Title: Cfap298 – Cilia- and flagella-associated protein 298, Mus musculus [Q8BL95]

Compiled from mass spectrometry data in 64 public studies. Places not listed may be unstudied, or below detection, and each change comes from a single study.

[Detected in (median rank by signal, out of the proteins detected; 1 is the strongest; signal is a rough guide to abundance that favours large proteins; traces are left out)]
- small cell lung cancer cells — rank 870 of 5700 (1 study)
- round spermatids — rank 1000 of 6100 (2 studies, 840 to 1200)
- testis — rank 2000 of 6600 (6 studies, 1200 to 3900)
- activated CD4+ T cells — rank 2400 of 4400 (1 study)
- late 2-cell embryo — rank 2800 of 5200 (2 studies, 2200 to 3300)
- hematopoietic progenitor cells — rank 3200 of 6600 (1 study)
- CGR8 cells — rank 3100 of 6000 (1 study)
- Th17 cells — rank 3200 of 6000 (1 study)
- embryonic fibroblasts — rank 3600 of 7100 (2 studies, 2500 to 4600)
- diaphragm — rank 3300 of 6100 (1 study)
- NSC-34 cells — rank 3500 of 6300 (1 study)
- prefrontal cortex — rank 3200 of 5100 (1 study)
- late 1-cell embryo — rank 3300 of 5200 (2 studies, 2900 to 3700)
- CD8+ T cells — rank 3800 of 6900 (4 studies, 3100 to 4400)
- N9 microglia — rank 3700 of 6300 (1 study)
- spermatogonia — rank 3900 of 7300 (1 study)
- striatum — rank 4100 of 7800 (1 study)
- cortex — rank 3800 of 6700 (1 study)
- liver — rank 4100 of 7000 (3 studies, 1900 to 6300)
- LLC cells — rank 3600 of 5500 (1 study)
- forebrain — rank 4300 of 7600 (1 study)
- BV-2 cells — rank 4200 of 7100 (2 studies, 3800 to 4500)
- brain — rank 4800 of 9400 (3 studies, 4300 to 4900)
- retina — rank 4400 of 7500 (2 studies, 3700 to 5100)
- B cells — rank 4400 of 7500 (1 study)
- IMG microglial cells — rank 4400 of 7300 (1 study)
- LM3 cells — rank 3900 of 5800 (1 study)
- blood progenitor cells — rank 4700 of 8300 (1 study)
- embryonic stem cells — rank 4100 of 6100 (5 studies, 2400 to 5300)
- pluripotent stem cells — rank 4400 of 7000 (1 study)
- RAW264.7 cells — rank 4100 of 6200 (1 study)
- hippocampus — rank 4400 of 7100 (4 studies, 1800 to 5900)
- neural progenitor cells — rank 4200 of 6300 (1 study)
- cortical astrocytes — rank 4300 of 6500 (1 study)
- cytotoxic T cells — rank 4200 of 6000 (1 study)
- T cells — rank 4700 of 7400 (1 study)
- immortalized bone marrow-derived macrophages — rank 4300 of 6300 (1 study)
- ML-1 cells — rank 4800 of 7100 (1 study)
- lung — rank 5200 of 7700 (2 studies, 4200 to 6100)
- kidney — rank 6400 of 11000 (1 study)
- cerebral cortex — rank 5800 of 8600 (1 study)

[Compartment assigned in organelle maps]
- cytoplasm — liver

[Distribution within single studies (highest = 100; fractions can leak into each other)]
- brain 100, liver 52, kidney 49

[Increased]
- CD19+ B cells sorted from lymph nodes of adult C57BL/6 mice; LPS and IL-4 (24 h) vs naive: 2.6x (n=3)
- B cells purified from lymph nodes of adult C57BL/6 mice; anti-CD40 + IL-4 (40 h) vs naive: 2.8x (n=3)
- B cells purified from lymph nodes of adult C57BL/6 mice; anti-IgM (40 h) vs naive: 2.4x (n=3)
- B cells purified from lymph nodes of adult C57BL/6 mice; anti-IgM + anti-CD40 (40 h) vs naive: 3.1x (n=3)
- B cells purified from lymph nodes of adult C57BL/6 mice; anti-IgM + anti-CD40 + IL-4 (40 h) vs naive: 4x (n=3)
- B cells purified from lymph nodes of adult C57BL/6 mice; anti-IgM + IL-4 (40 h) vs naive: 4.3x (n=3)
- CD8+ T cells from wild-type mice; CD3/CD28 stimulation for 48 h vs not stimulated, Foxk1 knockout: 3.9x (n=4)
- mouse embryonic stem cells (E14TG2a) differentiated towards epiblast-like cells; 72 h of epiblast-like cell induction vs untreated: 2.1x (n=4)
- sorted male germ cells from mouse testis; early pachytene vs zygotene spermatocytes: 2.1x (n=3)

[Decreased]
- splenic follicular B cells from mice, sorted and activated in culture with anti-IgM and IL-4 for 24 h; Myc knockout vs control: 3.2x (n=3)
- primary B cells from mouse lymph nodes, activated in culture; rapamycin vs no rapamycin, both with anti-IgM + anti-CD40 + IL-4: 2.6x (n=3)
- primary B cells from mouse lymph nodes; activated vs naive: 1.8x (n=3)
- cultured Kras-driven mouse cancer cells (PMXS vector control line); 24 h starvation vs untreated: 1.3x (n=3)
- mouse embryonic fibroblasts and early iPSC colonies during reprogramming with Yamanaka factors; CYLD-deficient vs wild-type, day 3 of reprogramming: 2.3x (n=3)
- liver of mice fed a choline-deficient, L-amino acid-defined, high-fat diet; CGI-58 ASO vs control ASO, both on CDAHFD: 1.8x (n=6)

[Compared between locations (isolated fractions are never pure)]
- Mus musculus; kidney vs brain: 2.1x lower (n=2)
- Mus musculus; liver vs brain: 2x lower (n=2)